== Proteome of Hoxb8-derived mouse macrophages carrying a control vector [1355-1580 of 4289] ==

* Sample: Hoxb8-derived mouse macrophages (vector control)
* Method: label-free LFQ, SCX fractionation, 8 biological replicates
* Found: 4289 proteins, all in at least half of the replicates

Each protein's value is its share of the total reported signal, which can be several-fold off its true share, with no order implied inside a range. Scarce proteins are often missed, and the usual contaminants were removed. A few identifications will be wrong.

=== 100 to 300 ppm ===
Symbol,Name
Alg5,Dolichyl-phosphate beta-glucosyltransferase
Ap3b1,AP-3 complex subunit beta-1
Chordc1,Cysteine and histidine-rich domain-containing protein 1
Crk,Adapter molecule crk
Cryz,Quinone oxidoreductase
Ddx21,Nucleolar RNA helicase 2
FAM120A,Constitutive coactivator of PPAR-gamma-like protein 1
Mapk14,Mitogen-activated protein kinase 14
Metap1,Methionine aminopeptidase 1
Metap2,Methionine aminopeptidase 2
Mthfd1l,"Monofunctional C1-tetrahydrofolate synthase, mitochondrial"
Parp1,Poly [ADP-ribose] polymerase 1
Pfdn4,Prefoldin subunit 4
Ptpn7,Tyrosine-protein phosphatase non-receptor type 7

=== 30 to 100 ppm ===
Gene,Name
Abcf1,ATP-binding cassette sub-family F member 1
Acad9,"Complex I assembly factor ACAD9, mitochondrial"
Aco1,Cytoplasmic aconitate hydratase
Acot1,Acyl-coenzyme A thioesterase 1
Acp1,Low molecular weight phosphotyrosine protein phosphatase
Actr1b,Beta-centractin
Adrm1,Proteasomal ubiquitin receptor ADRM1
Agps,"Alkyldihydroxyacetonephosphate synthase, peroxisomal"
Aip,AH receptor-interacting protein
Akr1e2,"1,5-anhydro-D-fructose reductase"
Aldh3a2,Aldehyde dehydrogenase family 3 member A2
Amdhd2,N-acetylglucosamine-6-phosphate deacetylase
Ap1g1,AP-1 complex subunit gamma-1
Ap3s1,AP-3 complex subunit sigma-1
Apeh,Acylamino-acid-releasing enzyme
Arf4,ADP-ribosylation factor 4
Arfip1,Arfaptin-1
Arhgef1,Rho guanine nucleotide exchange factor 1
Arhgef6,Rho guanine nucleotide exchange factor 6
Arl1,ADP-ribosylation factor-like protein 1
Arpc5l,Actin-related protein 2/3 complex subunit 5-like protein
Atp2a3,Sarcoplasmic/endoplasmic reticulum calcium ATPase 3
Atp6v0d2,V-type proton ATPase subunit d 2
Babam2,BRISC and BRCA1-A complex member 2
Bag1,BAG family molecular chaperone regulator 1
Bclaf1,Bcl-2-associated transcription factor 1
Btf3l4,Transcription factor BTF3 homolog 4
Bub3,Mitotic checkpoint protein BUB3
Cars1,"Cysteine--tRNA ligase, cytoplasmic"
Ccdc124,Coiled-coil domain-containing protein 124
Ccdc47,PAT complex subunit CCDC47
Ccdc88a,Girdin
Ccnd1,G1/S-specific cyclin-D1
Cd81,CD81 antigen
Cd84,SLAM family member 5
Cdc42se2,CDC42 small effector protein 2
Cfp,Properdin
Chchd2,Coiled-coil-helix-coiled-coil-helix domain-containing protein 2
Chchd3,MICOS complex subunit Mic19
Chmp1a,Charged multivesicular body protein 1a
Cisd2,CDGSH iron-sulfur domain-containing protein 2
Clec12a,C-type lectin domain family 12 member A
Cltb,Clathrin light chain B
Clybl,"Citramalyl-CoA lyase, mitochondrial"
Commd3,COMM domain-containing protein 3
Commd9,COMM domain-containing protein 9
Cops2,COP9 signalosome complex subunit 2
Cops4,COP9 signalosome complex subunit 4
Cryl1,Lambda-crystallin homolog
Csf1r,Macrophage colony-stimulating factor 1 receptor
Ctbp1,C-terminal-binding protein 1
Cuta,Protein CutA
Dctn3,Dynactin subunit 3
Ddx19a,ATP-dependent RNA helicase DDX19A
Ddx6,Probable ATP-dependent RNA helicase DDX6
Denr,Density-regulated protein
Dhfr,Dihydrofolate reductase
Dhx8,ATP-dependent RNA helicase DHX8
Diaph2,Protein diaphanous homolog 2
Dnaja1,DnaJ homolog subfamily A member 1
Dnajc10,DnaJ homolog subfamily C member 10
Dnm1l,Dynamin-1-like protein
Dynll2,"Dynein light chain 2, cytoplasmic"
Dynlt1,Dynein light chain Tctex-type 1
Eif2a,Eukaryotic translation initiation factor 2A
Eif3m,Eukaryotic translation initiation factor 3 subunit M
Eif4a3,Eukaryotic initiation factor 4A-III
Elob,Elongin-B
Enoph1,Enolase-phosphatase E1
Epb41l1,Band 4.1-like protein 1
Eps15,Epidermal growth factor receptor substrate 15
Eps15l1,Epidermal growth factor receptor substrate 15-like 1
Erap1,Endoplasmic reticulum aminopeptidase 1
Erlin2,Erlin-2
Ero1a,ERO1-like protein alpha
Etfdh,"Electron transfer flavoprotein-ubiquinone oxidoreductase, mitochondrial"
Fam107b,Protein FAM107B
Far1,Fatty acyl-CoA reductase 1
Farsa,Phenylalanine--tRNA ligase alpha subunit
Fcgrt,IgG receptor FcRn large subunit p51
Fhl3,Four and a half LIM domains protein 3
Fkbp4,Peptidyl-prolyl cis-trans isomerase FKBP4
Flot2,Flotillin-2
Fnta,Protein farnesyltransferase/geranylgeranyltransferase type-1 subunit alpha
Gda,Guanine deaminase
Glg1,Golgi apparatus protein 1
Gm2a,Ganglioside GM2 activator
Gnas,Guanine nucleotide-binding protein G(s) subunit alpha isoforms short
Gpx4,Phospholipid hydroperoxide glutathione peroxidase GPX4
Hip1,Huntingtin-interacting protein 1
Hmgb3,High mobility group protein B3
Hnrnpr,Heterogeneous nuclear ribonucleoprotein Q
Hpse,Heparanase
Ilf3,Interleukin enhancer-binding factor 3
Impa1,Inositol monophosphatase 1
Itgav,Integrin alpha-V
Kpna4,Importin subunit alpha-3
Kpna6,Importin subunit alpha-7
Kras,GTPase KRas
Lpp,Lipoma-preferred partner homolog
M6pr,Cation-dependent mannose-6-phosphate receptor
Macf1,Actin cross-linking family 7
Manba,Beta-mannosidase
Mia2,Melanoma inhibitory activity protein 2
Mob2,MOB kinase activator 2
Mta2,Metastasis-associated protein MTA2
Myo1c,Unconventional myosin-Ic
Myo1e,Unconventional myosin-Ie
Naa10,N-alpha-acetyltransferase 10
Ndrg1,Protein NDRG1
Ndufa3,NADH dehydrogenase [ubiquinone] 1 alpha subcomplex subunit 3
Ndufb1,NADH dehydrogenase [ubiquinone] 1 beta subcomplex subunit 1
Ndufs5,NADH dehydrogenase [ubiquinone] iron-sulfur protein 5
Ndufs6,"NADH dehydrogenase [ubiquinone] iron-sulfur protein 6, mitochondrial"
Ndufv2,"NADH dehydrogenase [ubiquinone] flavoprotein 2, mitochondrial"
Nherf1,Na(+)/H(+) exchange regulatory cofactor NHE-RF1
Nin,Ninein
Nit2,Omega-amidase NIT2
Nop14,Nucleolar protein 14
Npepps,Puromycin-sensitive aminopeptidase
Nudt5,ADP-sugar pyrophosphatase
Nup155,Nuclear pore complex protein Nup155
Opa1,"Dynamin-like GTPase OPA1, mitochondrial"
P2rx4,P2X purinoceptor 4
Pcca,"Propionyl-CoA carboxylase alpha chain, mitochondrial"
Pccb,"Propionyl-CoA carboxylase beta chain, mitochondrial"
Pdhx,"Pyruvate dehydrogenase protein X component, mitochondrial"
Pgm2,Phosphopentomutase
Pi4k2a,Phosphatidylinositol 4-kinase type 2-alpha
Pitrm1,"Presequence protease, mitochondrial"
Pkn1,Serine/threonine-protein kinase N1
Plaa,Phospholipase A-2-activating protein
Pmpcb,Mitochondrial-processing peptidase subunit beta
Pnn,Pinin
Ppic,Peptidyl-prolyl cis-trans isomerase C
Ppp2r2a,Serine/threonine-protein phosphatase 2A 55 kDa regulatory subunit B alpha isoform
Ppp3ca,Protein phosphatase 3 catalytic subunit alpha
Ppp5c,Serine/threonine-protein phosphatase 5
Pram1,PML-RARA-regulated adapter molecule 1
Preb,Guanine nucleotide-exchange factor SEC12
Prkra,Interferon-inducible double-stranded RNA-dependent protein kinase activator A
Pstpip1,Proline-serine-threonine phosphatase-interacting protein 1
Puf60,Poly(U)-binding-splicing factor PUF60
Pxn,Paxillin
Pygb,"Glycogen phosphorylase, brain form"
Q9D937,Uncharacterized protein C11orf98 homolog
Qki,KH domain-containing RNA-binding protein QKI
Rab9a,Ras-related protein Rab-9A
Rala,Ras-related protein Ral-A
Rap1gds1,Rap1 GTPase-GDP dissociation stimulator 1
Rbms1,"RNA-binding motif, single-stranded-interacting protein 1"
Rexo2,"Oligoribonuclease, mitochondrial"
Rnf213,E3 ubiquitin-protein ligase RNF213
Rps6ka1,Ribosomal protein S6 kinase
Rtf1,RNA polymerase-associated protein RTF1 homolog
Rwdd1,RWD domain-containing protein 1
Safb2,Scaffold attachment factor B2
Sarnp,SAP domain-containing ribonucleoprotein
Scamp3,Secretory carrier-associated membrane protein 3
Scarb2,Lysosome membrane protein 2
Scly,Selenocysteine lyase
Sec13,Protein SEC13 homolog
Secisbp2l,Selenocysteine insertion sequence-binding protein 2-like
Serpinb6,Serpin B6
Sf1,Splicing factor 1
Sf3a1,Splicing factor 3A subunit 1
Sf3b2,Splicing factor 3B subunit 2
Sf3b3,Splicing factor 3B subunit 3
Sh3bp1,SH3 domain-binding protein 1
Sh3gl1,Endophilin-A2
Sh3glb1,Endophilin-B1
Siglec1,Sialoadhesin
Slc25a13,"Electrogenic aspartate/glutamate antiporter SLC25A13, mitochondrial"
Snrnp70,U1 small nuclear ribonucleoprotein 70 kDa
Snrpa1,U2 small nuclear ribonucleoprotein A'
Snrpf,Small nuclear ribonucleoprotein F
Sord,Sorbitol dehydrogenase
Srp14,Signal recognition particle 14 kDa protein
Srpra,Signal recognition particle receptor subunit alpha
Srrm1,Serine/arginine repetitive matrix protein 1
Stk10,Serine/threonine-protein kinase 10
Syap1,Synapse-associated protein 1
Taok3,Serine/threonine-protein kinase TAO3
Tars1,"Threonine--tRNA ligase 1, cytoplasmic"
Tbxas1,Thromboxane-A synthase
Tcea1,Transcription elongation factor A protein 1
Tes,Testin
Timm10,Mitochondrial import inner membrane translocase subunit Tim10
Timm8a1,Mitochondrial import inner membrane translocase subunit Tim8 A
Tlr7,Toll-like receptor 7
Tm9sf3,Transmembrane 9 superfamily member 3
Tmed5,Transmembrane emp24 domain-containing protein 5
Tmed9,Transmembrane emp24 domain-containing protein 9
Tmem214,Transmembrane protein 214
Tmem43,Transmembrane protein 43
Tmx3,Protein disulfide-isomerase TMX3
Tpd52l2,Tumor protein D54
Tpr,Nucleoprotein TPR
Trappc8,Trafficking protein particle complex 8
Ube2k,Ubiquitin-conjugating enzyme E2 K
Uchl3/Uchl4,Ubiquitin carboxyl-terminal hydrolase isozyme L3
Vac14,Protein VAC14 homolog
Vps13c,Intermembrane lipid transfer protein VPS13C
Vti1b,Vesicle transport through interaction with t-SNAREs homolog 1B
Washc2,WASH complex subunit 2
Wdfy4,WD repeat- and FYVE domain-containing protein 4
Wdr81,WD repeat-containing protein 81
Xpnpep1,Xaa-Pro aminopeptidase 1
Xpo1,Exportin-1
Ythdf2,YTH domain-containing family protein 2
Zbtb8os,Protein archease
Zmpste24,CAAX prenyl protease 1 homolog